== Pseudomonas aeruginosa PA14_44100 Uncharacterized protein ==

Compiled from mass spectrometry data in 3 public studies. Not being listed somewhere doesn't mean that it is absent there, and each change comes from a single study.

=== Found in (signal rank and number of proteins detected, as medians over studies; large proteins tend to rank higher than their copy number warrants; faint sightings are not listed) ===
cultured cells  rank 1500 of 3500 (2 studies, 1300 to 1700)

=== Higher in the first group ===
Pseudomonas aeruginosa PA14 liquid cultures; 10 h vs 1 h of growth: 1.6x (n=4)

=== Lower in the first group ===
Pseudomonas aeruginosa UCBPP-PA14 cells in MOPS minimal medium; nutrient-replete growth vs 48 h nitrogen starvation: 3.3x (n=4)